**VPS4A (vesicle-fusing ATPase) in Bos taurus**

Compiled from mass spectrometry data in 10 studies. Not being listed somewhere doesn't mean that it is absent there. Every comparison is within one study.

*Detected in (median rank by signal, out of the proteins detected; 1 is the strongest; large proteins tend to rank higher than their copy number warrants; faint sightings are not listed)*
- testis	#1300 of 4400 (1 study)
- granulosa cells	#1700 of 4100 (1 study)
- myoblasts	#2300 of 4800 (1 study)
- sperm	#1700 of 2500 (1 study)
- kidney	#2600 of 5200 (1 study)
- MDBK cells (Bos taurus with Caprine alphaherpesvirus 1)	#2100 of 3100 (1 study)
- MDBK cells	#2100 of 3100 (1 study)
- anterior pituitary	#2300 of 3800 (1 study)
- arcuate nucleus	#2600 of 4300 (1 study)

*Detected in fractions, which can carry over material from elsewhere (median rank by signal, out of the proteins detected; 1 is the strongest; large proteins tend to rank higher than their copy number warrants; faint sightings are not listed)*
- BL20 cells, extracellular vesicles (Bos taurus with Theileria annulata)	#120 of 810 (1 study)
- rod outer segments, membranes	#830 of 2900 (1 study)